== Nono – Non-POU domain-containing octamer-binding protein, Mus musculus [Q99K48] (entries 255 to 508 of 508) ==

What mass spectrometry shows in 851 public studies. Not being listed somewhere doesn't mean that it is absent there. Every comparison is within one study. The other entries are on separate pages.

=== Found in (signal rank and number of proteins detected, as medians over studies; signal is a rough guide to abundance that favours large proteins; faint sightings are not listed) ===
embryo	#880 of 5400 (2 studies, 170 to 1600)
hippocampus	#770 of 4100 (44 studies, middle half 610 to 980)
striatum	#820 of 4700 (11 studies, middle half 750 to 980)
alveolar macrophages	#770 of 4000 (1 study)
suprachiasmatic nucleus	#470 of 1500 (1 study)
colon (Mus musculus with Citrobacter rodentium)	#850 of 4700 (1 study)
cardiomyocytes	#960 of 5800 (2 studies, 820 to 1100)
adipose tissue	#1000 of 6500 (1 study)
cultured hippocampal neurons	#840 of 4400 (1 study)
MC3T3 cells	#280 of 480 (1 study)
colon	#760 of 3300 (12 studies, middle half 620 to 850)
calvaria	#890 of 4600 (1 study)
gonadal white adipocytes	#1200 of 7600 (1 study)
right ventricle	#940 of 4800 (4 studies, 770 to 1600)
cornea	#470 of 1100 (1 study)
right atrium	#1000 of 5500 (2 studies, 810 to 1300)
lung endothelial cells	#420 of 900 (1 study)
circle of Willis	#900 of 4000 (1 study)
superior mesenteric artery	#710 of 2400 (1 study)
left ventricle	#990 of 4700 (6 studies, 760 to 1600)
left atrium	#1100 of 5300 (2 studies, 780 to 1300)
liver	#1000 of 4800 (87 studies, middle half 820 to 1200)
diaphragm	#1100 of 6100 (1 study)
middle cerebral artery	#490 of 1100 (1 study)
visceral adipose tissue	#1200 of 6300 (2 studies, 850 to 1600)
oocytes	#810 of 2800 (6 studies, 130 to 1600)
bone marrow stromal cells	#430 of 800 (1 study)
bone marrow-derived macrophages (Mus musculus with Mycobacterium avium)	#710 of 2100 (1 study)
motor cortex	#700 of 2100 (1 study)
primary hepatocytes	#1100 of 4900 (2 studies, 1000 to 1200)
cortex	#790 of 2500 (3 studies, 430 to 1400)
pancreas	#1400 of 7400 (2 studies, 1100 to 1600)
medial prefrontal cortex	#770 of 2400 (1 study)
morula	#910 of 3300 (3 studies, 800 to 930)
midbrain	#1100 of 5100 (1 study)
cecal submucosal edema	#720 of 2100 (1 study)
ileum	#640 of 1600 (3 studies, 530 to 660)
corpus callosum	#1200 of 5100 (2 studies, 940 to 1400)
testis	#1200 of 5900 (7 studies, 640 to 1500)
subcutaneous adipose tissue	#1300 of 6200 (2 studies, 1100 to 1500)
prostate	#940 of 3100 (2 studies, 830 to 1000)
skeletal muscle endothelial cells	#480 of 810 (1 study)
abscess interface (Mus musculus with Staphylococcus aureus)	#790 of 2200 (1 study)
Purkinje cells	#870 of 2600 (1 study)
dentate gyrus	#1000 of 3800 (2 studies, 1000 to 1100)
C2C12 myotubes	#1000 of 3700 (4 studies, 600 to 1900)
subcutaneous white adipose tissue	#1400 of 6100 (3 studies, 850 to 1700)
muscle	#1100 of 3500 (2 studies, 1000 to 1100)
small mesenteric artery	#590 of 1100 (1 study)
ventral tegmental area	#1000 of 3200 (1 study)
heart	#1100 of 3800 (28 studies, middle half 740 to 1600)
caudate putamen	#710 of 1500 (1 study)
round spermatids	#1500 of 6100 (2 studies, 1100 to 1900)
muscle-tendon junction	#1100 of 3400 (1 study)
nucleus accumbens	#800 of 1700 (4 studies, 590 to 1500)
aorta	#1000 of 2800 (6 studies, 330 to 1100)
kidney tubules	#1500 of 6100 (2 studies, 1300 to 1800)
spinal cord	#1100 of 3300 (5 studies, 640 to 1800)
mini-oocytes	#1500 of 6000 (1 study)
late 2-cell embryo	#1500 of 5200 (2 studies, 1400 to 1500)
intestinal crypts	#1300 of 3800 (2 studies, 1200 to 1300)
late 1-cell embryo	#1500 of 5200 (2 studies, 1400 to 1600)
brown adipose tissue	#1400 of 4600 (9 studies, middle half 980 to 1700)
kidney cortex	#870 of 1700 (1 study)
ventral mesencephalon	#810 of 1500 (1 study)
skeletal muscle	#1300 of 3600 (13 studies, middle half 980 to 1600)
kidney abscess (Mus musculus with Staphylococcus aureus)	#980 of 2100 (1 study)
medial forebrain bundle	#820 of 1500 (1 study)
C2C12 myoblasts	#880 of 1700 (1 study)
8-cell embryo	#1000 of 2400 (3 studies, 750 to 1300)
synovial fluid	#960 of 2000 (1 study)
tibialis anterior muscle	#1100 of 2400 (2 studies, 970 to 1200)
soleus muscle	#1500 of 4900 (4 studies, 1200 to 2000)
hypothalamus	#1400 of 3900 (9 studies, middle half 1100 to 1600)
MII oocytes	#1700 of 5200 (2 studies, 1500 to 1900)
full-grown oocytes	#1400 of 3400 (1 study)
oocytes and preimplantation embryos	#1300 of 2600 (1 study)
lens fiber cells	#1200 of 2300 (1 study)
hippocampal slice culture	#1200 of 1800 (1 study)
renal proximal tubule cells	#1300 of 2000 (1 study)
cecal contents (microbial community with Mus musculus)	#1200 of 1800 (1 study)
sperm	#2000 of 4600 (2 studies, 950 to 3000)
heart infarct border zone	#1600 of 2900 (1 study)
gastrocnemius muscle	#1800 of 3400 (4 studies, 1100 to 2200)
cerebrospinal fluid	#1500 of 2200 (1 study)
saliva	#1700 of 2700 (1 study)
cerebral microvessels	#1500 of 2300 (1 study)
quadriceps muscle	#2100 of 4000 (3 studies, 1200 to 2200)
mammary xenograft tumor (Homo sapiens with Mus musculus)	#4800 of 8300 (1 study)

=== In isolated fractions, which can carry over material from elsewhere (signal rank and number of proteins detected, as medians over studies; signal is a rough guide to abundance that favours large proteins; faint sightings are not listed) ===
brain, pericentric heterochromatin	#9 of 2800 (1 study)
liver, pericentric heterochromatin	#9 of 2100 (1 study)
liver, nucleus	#17 of 2800 (1 study)
pluripotent stem cells, chromatin	#30 of 5600 (1 study)
RAW264.7 cells, phagosomes	#23 of 2800 (1 study)
early differentiated embryonic stem cells, chromatin	#30 of 4200 (1 study)
embryonic stem cells, nuclear extract	#28 of 3200 (2 studies, 18 to 39)
C2C12 cells, nucleus	#44 of 5800 (1 study)
brain, nucleus	#28 of 1600 (2 studies, 25 to 32)
embryonic stem cells, chromatin	#43 of 3400 (6 studies, 36 to 680)
epiblast stem cells, chromatin	#52 of 4000 (1 study)
brain, RNA-bound proteins (XRNAX)	#23 of 670 (1 study)
embryonic stem cells, nucleus	#76 of 4200 (3 studies, 30 to 150)
iKras PDAC cells, RNA-bound proteins (OOPS interface)	#64 of 2200 (1 study)
cortical neuron soma, soma	#140 of 5800 (1 study)
Engelbreth-Holm-Swarm sarcoma, extracellular matrix	#78 of 1600 (1 study)
embryonic fibroblasts, chromatin gradient fraction 5	#47 of 570 (1 study)
stem cells, chromatin	#130 of 4300 (1 study)
retina outer nuclear layer, outer nuclear layer	#140 of 3200 (1 study)
inferior colliculus, synaptosome-enriched P2 fraction	#180 of 4700 (1 study)
pancreas, soluble fraction	#170 of 4000 (1 study)
J774 macrophages, light membranes	#160 of 3100 (1 study)
MIN6 cells, culture medium	#95 of 1100 (1 study)
Neuro-2a cells, insoluble fraction	#84 of 800 (1 study)
mesothelial cells, membranes	#240 of 6000 (1 study)
retina, membranes	#170 of 2600 (2 studies, 98 to 250)
liver, extracellular matrix	#190 of 2800 (1 study)
embryonic fibroblasts, chromatin gradient fraction 4	#150 of 1900 (1 study)
embryonic fibroblasts, chromatin gradient fraction 2	#160 of 1900 (1 study)
brain microvessels, microvascular fragments	#360 of 9100 (1 study)
hepatic stellate cells, membranes	#250 of 3900 (1 study)
bone marrow, membranes	#370 of 8500 (1 study)
iKras PDAC cells, OOPS organic phase	#230 of 2600 (1 study)
C2C12 cells, cytoplasm	#420 of 6900 (1 study)
heart left ventricle, soluble fraction	#320 of 3800 (1 study)
heart, decellularized extracellular matrix	#270 of 2600 (1 study)
small intestinal epithelial cells, membranes	#420 of 6400 (1 study)
embryonic fibroblasts, chromatin gradient fraction 3	#170 of 990 (1 study)
leptotene/zygotene spermatocytes, chromatin	#220 of 1700 (1 study)
spleen, integral membranes	#260 of 2200 (1 study)
frontal cortex, synaptosomes	#310 of 3000 (1 study)
liver, post-nuclear supernatant	#360 of 3800 (1 study)
embryonic stem cells, cytosol	#340 of 3300 (1 study)
bone marrow-derived macrophages, phagosomes	#280 of 2100 (1 study)
GT1-7 cells, mitochondria	#370 of 3400 (1 study)
induced regulatory T cells, cell surface	#320 of 2400 (1 study)
kidney, nuclear extract	#560 of 7200 (1 study)
bone marrow neutrophils, neutrophil extracellular traps	#460 of 4600 (1 study)
lung, soluble fraction	#300 of 1900 (1 study)
liver, nuclear extract	#570 of 6500 (1 study)
cortical cultures, culture medium	#390 of 2500 (1 study)
MH-S cells, extracellular vesicles	#520 of 4300 (1 study)
cortical cultures, culture medium (Mus musculus with Human alphaherpesvirus 1)	#410 of 2600 (1 study)
brain, extracellular vesicles	#240 of 870 (1 study)
fibroblasts, culture medium	#360 of 1900 (2 studies, 200 to 520)
T-cell blasts, T-cell immunological synaptosomes	#490 of 3300 (1 study)
MIN6 cells, extracellular vesicles	#280 of 1100 (1 study)
lung, nuclear extract	#760 of 7400 (1 study)
T-cell blasts, exosomes	#500 of 3100 (1 study)
splenic dendritic cells, plasma membrane	#330 of 1400 (1 study)
pancreas, extracellular matrix-enriched fraction	#320 of 1200 (1 study)
lung, insoluble fraction	#410 of 2000 (1 study)
small intestinal epithelial cells, cytosol	#650 of 4900 (1 study)
bone marrow neutrophils, neutrophil extracellular traps (Mus musculus with SFTS virus)	#610 of 4200 (1 study)
cancer-associated fibroblasts, culture medium	#570 of 3400 (1 study)
Neuro-2a cells, soluble fraction	#350 of 1300 (1 study)
embryonic stem cells, acid-extracted histones	#350 of 1200 (1 study)
splenic dendritic cells, intracellular compartment	#390 of 1500 (1 study)
forebrain excitatory neurons, nucleus	#480 of 2100 (1 study)
hippocampus, soluble fraction	#400 of 1500 (1 study)
brown adipose tissue, mitochondria	#700 of 4300 (1 study)
B16-F10 cells, protein aggregates	#390 of 1400 (1 study)
GT1-7 cells, light organelle pellet	#640 of 3500 (1 study)
reprogrammed hepatocytes, culture medium	#450 of 1700 (1 study)
bone marrow-derived dendritic cells, phagosomes	#530 of 2300 (1 study)
kidney, extracted fraction	#550 of 2300 (1 study)
8661 pancreatic cancer cells, culture medium	#610 of 2600 (1 study)
pancreatic cancer cells, culture medium	#640 of 2800 (1 study)
astrocytes, culture medium	#720 of 3400 (1 study)
dental epithelium, nucleus	#560 of 2000 (1 study)
hippocampus, cytosol	#1100 of 7800 (1 study)
brain endothelial cells, culture medium	#580 of 2000 (1 study)
brown adipocytes, mitochondria	#760 of 3200 (1 study)
SCLC cells, extracellular vesicles	#640 of 2300 (1 study)
bone marrow, cytoplasm	#1200 of 7300 (1 study)
E0771 LM2 cells, plasma membrane	#820 of 3300 (1 study)
embryonic stem cells, mitotic chromosomes	#830 of 3100 (1 study)
cerebral cortex, synaptoneurosomes	#1500 of 8600 (1 study)
cerebral cortex, cytosol	#1500 of 8200 (1 study)
liver, membranes	#970 of 3500 (1 study)
retina photoreceptor segments, photoreceptor segments	#910 of 3000 (1 study)
hippocampus, synaptosomes	#1600 of 8100 (1 study)
mesothelial cells, cytosol	#1200 of 4200 (1 study)
cerebral cortex, synaptosomes	#2000 of 8100 (1 study)
gonadal white adipocytes, culture medium	#2000 of 6900 (1 study)

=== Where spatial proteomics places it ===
nucleus	liver, RAW264.7 cells
nucleus, non-chromatin	E14TG2a cells

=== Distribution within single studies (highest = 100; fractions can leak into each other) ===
spleen 100, cerebellum 72, telencephalon 39, lung 31, down to heart 12
thymus 100, spleen 90, lung 12
blastocyst 100, morula 51, 8-cell embryo 42, 4-cell embryo 31, down to MII oocytes 28
liver pericentric heterochromatin 100, brain pericentric heterochromatin 94, brain nucleus 49, liver nucleus 49
microglia 100, cultured microglia 22, BV-2 cells 18
bone marrow 100, large intestine 89, stomach 85, small intestine 84, down to skeletal muscle 34
paw skin 100, dorsal root ganglion 77, dorsal spinal cord 42, sciatic nerve 31
fractions of neural stem cells: nucleus 100, whole 15, cytosol 9
rod photoreceptors 100, cone photoreceptors 75, retina 43
fractions of 4T1 cells: small extracellular vesicles 100, large extracellular vesicles 95, blebbisomes 58, 2800 g pellet 37, down to motile vesicles 4

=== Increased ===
trametinib plus nintedanib (3 days) vs untreated, in secreted proteins in concentrated culture supernatant of mouse 9091 pancreatic cancer cells: 1.8-fold (n=3)
trametinib plus nintedanib (7 days) vs untreated, in secreted proteins in concentrated culture supernatant of mouse 9091 pancreatic cancer cells: 1.8-fold (n=3)
blastocyst vs full-grown oocyte, in blastocysts from C57BL/6J female x PWK/PhJ male mice, cultured in vitro from 8-cell embryos vs full-grown oocytes of C57BL/6J female mice: 6.8-fold (n=2)
sorafenib vs DMSO, in C2C12 mouse myotubes: 1.5-fold (n=3)
neonatal vs normal-hearing adult, in cochleae of male BALB/c mice vs cochleae of adult male BALB/c mice: 1.5-fold (n=3)
CYLD-deficient vs wild-type, day 4 of reprogramming, in mouse embryonic fibroblasts and early iPSC colonies during reprogramming with Yamanaka factors: 1.5-fold (n=3)
120 h vs 0 h, in mouse embryonic stem cell-derived gastruloids: 1.5-fold (n=3)
transfected Kdo2-lipid A (1 ng/mL, 24 h) vs untreated, in immortalized bone-marrow-derived macrophages from mice: 1.9-fold (n=3)
Pam3CSK4 priming then transfected Kdo2-lipid A vs untreated, in immortalized bone-marrow-derived macrophages from mice: 1.5-fold (n=3)
unilateral ureteral obstruction vs sham operation, in kidney of adult mice: 2.2-fold (n=5)
4F mini-oocytes (day 21) vs in vivo fully grown oocytes, in oocyte-like cells (mini-oocytes) induced in culture from mouse embryonic stem cells vs fully grown oocytes collected from ovaries of mice: 6.8-fold (n=3)
8F mini-oocytes (day 21) vs in vivo fully grown oocytes, in oocyte-like cells (mini-oocytes) induced in culture from mouse embryonic stem cells vs fully grown oocytes collected from ovaries of mice: 5.1-fold (n=3)
24 h 2D culture of primary hepatocytes vs whole liver, in primary hepatocytes isolated from liver of adult male C57BL/6NTac mice and 2D-cultured vs liver of adult male C57BL/6NTac mice: quantified only in Cultured 24 h (n=8)
R6/2 vs non-carrier, both with astrocyte-targeted ZFP, in striatum of mice: 1.5-fold (n=3)
smooth muscle-specific LRP1 knockout vs wild type, in superior mesenteric artery of 14-week-old mice: 1.7-fold (n=4)
human aromatase overexpression (AROM+) vs wild type, in testis of 11-month-old male mice: 2.5-fold (n=3)

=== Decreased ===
Compound 27 Elovl1 inhibitor (5 days) vs vehicle, in cytoplasmic fraction of bone marrow cells from INR leukemic mice co-cultured with bone marrow endothelial cells: 1.6-fold (n=3)
4 weeks vs 1 week of age, in brain of C57BL/6J mice: 1.8-fold (n=9)
insulin glargine vs vehicle, in Atm knockout, in cerebellum of adult mice: 1.6-fold (n=3)
differentiated enterocyte-like state (Wnt inhibition with IWP-2) vs crypt-like state (Wnt stimulation with CHIR99021), in mini-gut organoids grown from mouse Lgr5+ intestinal stem cells in Matrigel: 1.8-fold (n=3)
differentiated enterocyte-like state (Wnt inhibition with IWP-2) vs crypt-like state (Wnt stimulation with CHIR99021), in culture medium of mini-gut organoids grown from mouse Lgr5+ intestinal stem cells: 2-fold (n=2)
differentiated (Wnt inhibition, IWP-2) vs crypt-like (Wnt stimulation, CHIR99021), in mini-gut organoids grown in Matrigel from mouse Lgr5+ intestinal stem cells: 1.8-fold (n=3)
4 weeks vs 1 week of age, in kidney of C57BL/6J mice: 2-fold (n=10)
IgE and IL-4 vs untreated, in cultured primary mouse mast cells: 1.8-fold (n=4)
IL-4 and IL-33 vs untreated, in cultured primary mouse mast cells: 1.5-fold (n=4)
IgE, IL-4 and IL-33 vs untreated, in cultured primary mouse mast cells: 1.6-fold (n=4)
Ndufs4 knockout vs non-targeting control, in allograft tumors of mouse melanoma cells grown in C57BL/6 mice: 1.5-fold (n=4)
postnatal day 15 vs day 10, in oocytes isolated from mouse ovaries: 1.8-fold (n=6)
beta-cell Atg7 knockout vs littermate control, in islets of Langerhans from young adult mice: 1.3-fold (n=3)
DMXAA (4 h) vs DMSO, in serum-free conditioned medium of mouse RAW264.7 macrophage cells: 1.6-fold (n=3)
IFN-γ activation vs resting, in phagosomes isolated from RAW264.7 mouse macrophages: 2.3-fold (n=3)
Mycobacterium abscessus infection vs uninfected, in microvesicles isolated from culture medium of mouse RAW 264.7 macrophages: 2-fold (n=3)

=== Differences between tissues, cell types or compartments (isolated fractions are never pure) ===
MoVes vs small EVs, in extracellular vesicles from mouse 4T1 breast cancer cells: 21-fold lower (n=3)
MoVes vs large EVs, in extracellular vesicles from mouse 4T1 breast cancer cells: 26-fold lower (n=3)
MDVs vs parental mitochondria, PINK1 knockout, in Mus musculus brain: 9.8-fold higher (n=3)
brain capillary fraction vs whole brain lysate, in Mus musculus: 3.8-fold higher (n=4)
isolated brain endothelial cells vs full brain tissue, in Mus musculus: 2.1-fold higher (n=4)
cerebellum vs hippocampus, males, in Mus musculus synaptic membranes: 3-fold higher (n=4)
cerebellum vs frontal cortex, in Mus musculus: 1.6-fold higher (n=8)
dentate gyrus granule cells vs CA pyramidal cells, in Mus musculus: 2.8-fold higher (n=2)
dorsal spinal cord vs dorsal root ganglia, in Mus musculus: 1.8-fold lower (n=6)
nuclear extract vs cytosolic fraction, in fractions of E14 mouse embryonic stem cells: 4.7-fold higher (n=2)
abscess vs cortex, 4 days post infection, in Mus musculus: 3.5-fold higher (n=3)
liver vs brain, in Mus musculus: 1.4-fold lower (n=2)
lung vs liver, ZT7, in Mus musculus nuclear extract: 2-fold lower (n=3)
nucleus vs whole cell input, in mouse neural stem cells: 6.5-fold higher (n=4)
nucleus vs cytosol, in mouse neural stem cells: 10-fold higher (n=4)
outer nuclear layer vs photoreceptor segments, in control mice, in Mus musculus: 10-fold higher (n=6)
TIS vs parental cell lysate, in Mus musculus T-cell blasts: 10-fold lower (n=3)
exosomes vs parental cell lysate, in Mus musculus T-cell blasts: 4.4-fold lower (n=3)
telencephalon vs cerebellum, in Mus musculus: 1.8-fold lower (n=4)

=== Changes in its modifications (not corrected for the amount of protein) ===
S211 and/or S214 phosphorylation (Q99K48): JAK2 V617F vs wild-type JAK2, both untreated, in mouse Ba/F3 pro-B cells expressing JAK2: quantified only in V617F untreated (n=4)
S211 and/or S214 phosphorylation (Q99K48): MEK inhibitor vs DMSO, in mouse Ba/F3 pro-B cells expressing JAK2 V617F: 2-fold lower (n=4)
T430 phosphorylation (Q99K48): etoposide (0.5 µM, 4 h) vs untreated, in mouse embryonic stem cells grown in SILAC medium: 1.7-fold lower (n=2)
T452 phosphorylation (Q99K48): etoposide (0.5 µM, 4 h) vs untreated, in mouse embryonic stem cells grown in SILAC medium: 3-fold lower (n=2)
T452 phosphorylation (Q99K48): pilocarpine-induced status epilepticus vs mock treatment, both 4 h after, diazepam given to both, in hippocampus of adult male C57BL/6N mice: 1.8-fold higher (n=4)
T452 phosphorylation (Q99K48): day 3 vs day 1 after plating, wild-type Erk1, in mouse NIH3T3 cell clones stably expressing human Erk1: 3.5-fold lower (n=3)
Y160 phosphotyrosine (Q99K48): Fgfr2 lacking exon 18 vs full-length Fgfr2, in mouse NMuMG mammary epithelial cells stably expressing the indicated construct: 4.3-fold lower (n=3)